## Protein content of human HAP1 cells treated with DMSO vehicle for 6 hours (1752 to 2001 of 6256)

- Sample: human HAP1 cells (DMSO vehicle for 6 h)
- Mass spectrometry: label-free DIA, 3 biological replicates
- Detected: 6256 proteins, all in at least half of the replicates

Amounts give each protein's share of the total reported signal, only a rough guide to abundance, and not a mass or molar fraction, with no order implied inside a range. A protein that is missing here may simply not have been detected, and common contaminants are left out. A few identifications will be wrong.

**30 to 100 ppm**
Symbol	Protein id
AACS	Q86V21
AASS	Q9UDR5
ACADSB	P45954
ACO1	P21399
ADD3	Q9UEY8
ADO	Q96SZ5
AFDN	P55196
AGL	P35573
AK6	Q9Y3D8
ANAPC1	Q9H1A4
ANKRD17/ANKHD1	O75179
ANXA4	P09525
AP2A2	O94973
ARFIP1	P53367
ARHGEF1	Q92888
ARL3	P36405
ARL6IP1	Q15041
ARPC1B	O15143
ATP1B1	P05026
ATP6V1G1	O75348
AURKB	Q96GD4
BUB1B	O60566
CAB39	Q9Y376
CAMK2D	Q13557
CARHSP1	Q9Y2V2
CASP3	P42574
CCDC47	Q96A33
CCT6B	Q92526
CDK2	P24941
CENPV	Q7Z7K6
CHD3	Q12873
CHMP5	Q9NZZ3
CHRAC1	Q9NRG0
CNOT1	A5YKK6
COG4	Q9H9E3
COPS5	Q92905
COPS7A	Q9UBW8
COQ6	Q9Y2Z9
CPSF3	Q9UKF6
CPT1A	P50416
CRYZ	Q08257
CSNK1A1L/CSNK1A1	Q8N752
CUL1	Q13616
CUL3	Q13618
CUTA	O60888
CWF19L1	Q69YN2
DCTN3	O75935
DDI2	Q5TDH0
DERA	Q9Y315
DFFA	O00273
DHRS7	Q9Y394
DHX16	O60231
DHX36	Q9H2U1
DIS3	Q9Y2L1
DNAAF5	Q86Y56
DNPH1	O43598
DPH5	Q9H2P9
DSG2	Q14126
DUSP3	P51452
ECI2	O75521
EIF2B3	Q9NR50
ELOVL5	Q9NYP7
EMC1	Q8N766
EMC2	Q15006
EML4	Q9HC35
EPPK1	P58107
ERO1A	Q96HE7
EXOC3	O60645
EXOSC10	Q01780
EXOSC6	Q5RKV6
FAM120A	Q9NZB2
FAM98A	Q8NCA5
FIP1L1	Q6UN15
FKBP11	Q9NYL4
FLOT1	O75955
FRG1	Q14331
GALK1	P51570
GET4	Q7L5D6
GLA	P06280
GLG1	Q92896
GNB4	Q9HAV0
GOLGA4	Q13439
GOLIM4	O00461
GTF2F1	P35269
GTF3C1	Q12789
GTPBP1	O00178
HAUS6	Q7Z4H7
HBS1L	Q9Y450
HGH1	Q9BTY7
HIBCH	Q6NVY1
HSDL1	Q3SXM5
HSDL2	Q6YN16
IGF2BP2	Q9Y6M1
ILK	Q13418
IMP3	Q9NV31
IMP4	Q96G21
INCENP	Q9NQS7
IRF2BP1	Q8IU81
KDM3B	Q7LBC6
KNOP1	Q1ED39
KNSTRN	Q9Y448
KPNA1	P52294
LACTB2	Q53H82
LARP7	Q4G0J3
LARS2	Q15031
LAS1L	Q9Y4W2
LPCAT1	Q8NF37
M6PR	P20645
MAGT1	Q9H0U3
MAPKAPK3	Q16644
MOB4	Q9Y3A3
MPZL1	O95297
MRPL23	Q16540
MRPL4	Q9BYD3
MRPL46	Q9H2W6
MRPL58	Q14197
MRPS11	P82912
MRPS16	Q9Y3D3
MRPS26	Q9BYN8
MRPS27	Q92552
MRPS28	Q9Y2Q9
MRPS6	P82932
MT-CO1	P00395
MTA1	Q13330
MTA3	Q9BTC8
MYO1C	O00159
NCAPG	Q9BPX3
NDRG3	Q9UGV2
NDUFA10	O95299
NDUFB6	O95139
NDUFC2	O95298
NDUFV1	P49821
NECTIN2	Q92692
NFU1	Q9UMS0
NFYC	Q13952
NHERF1	O14745
NMD3	Q96D46
NOP10	Q9NPE3
NSF	P46459
NUDT1	P36639
NUDT12	Q9BQG2
NUP188	Q5SRE5
NUP35	Q8NFH5
NUP54	Q7Z3B4
NXF1	Q9UBU9
OGA	O60502
P4HA1	P13674
PAPSS1	O43252
PDHX	O00330
PDLIM7	Q9NR12
PEX14	O75381
PIN4	Q9Y237
PITHD1	Q9GZP4
PKN2	Q16513
PLCH1	Q4KWH8
PLRG1	O43660
POLR1G	O15446
POLR2C	P19387
POLR2H	P52434
POU5F1/POU5F1B	Q01860
PPP3CA/PPP3CB/PPP3CC	Q08209
PPP4C	P60510
PPP4R2	Q9NY27
PPP6C	O00743
PPWD1	Q96BP3
PRCP	P42785
PREPL	Q4J6C6
PSMD10	O75832
PSMG2	Q969U7
PTPN11	Q06124
PUS1	Q9Y606
QDPR	P09417
RAB35	Q15286
RAB3GAP2	Q9H2M9
RAP1A	P62834
RBM17	Q96I25
RBM22	Q9NW64
RBM42	Q9BTD8
RCOR1	Q9UKL0
RDH11	Q8TC12
REEP5	Q00765
REXO2	Q9Y3B8
RIF1	Q5UIP0
RIOX1	Q9H6W3
RNASEH2A	O75792
RNF113B/RNF113A	Q8IZP6
RPP38	P78345
RPS6KA3	P51812
RRAS2	P62070
RRS1	Q15050
RSU1	Q15404
RTF1	Q92541
SAFB2	Q14151
SCARB1	Q8WTV0
SEC24A	O95486
SEC63	Q9UGP8
SIN3A	Q96ST3
SLC25A15	Q9Y619
SLC39A14	Q15043
SLTM	Q9NWH9
SNRPC	P09234
SNX5	Q9Y5X3
SPCS1	Q9Y6A9
SRSF4	Q08170
SSU72	Q9NP77
STAU1	O95793
SUGP2	Q8IX01
SUPT5H	O00267
SUPT6H	Q7KZ85
SYNGR2	O43760
TAF6	P49848
TGS1	Q96RS0
TIMM17B	O60830
TLN2	Q9Y4G6
TMED7	Q9Y3B3
TMEM14C	Q9P0S9
TMEM263	Q8WUH6
TMEM70	Q9BUB7
TPMT	P51580
TPP2	P29144
TRIP12	Q14669
TSG101	Q99816
TSR2	Q969E8
TUBAL3	A6NHL2
TUBB3	Q13509
TWF2/TWF1	Q6IBS0
UBE2A	P49459
UBL4A	P11441
UBXN1	Q04323
UBXN7	O94888
UHRF1	Q96T88
UTP18	Q9Y5J1
UTP4	Q969X6
VAMP3	Q15836
VAMP7	P51809
VAPB	O95292
VASP	P50552
WASF2	Q9Y6W5
WASHC1/WASH2P/WASH4P/…	A8K0Z3
WASHC5	Q12768
WBP11	Q9Y2W2
WDHD1	O75717
WDR33	Q9C0J8
WDR36	Q8NI36
WDR75	Q8IWA0
XRCC1	P18887
YLPM1	P49750
YME1L1	Q96TA2
YTHDC1	Q96MU7
ZYX	Q15942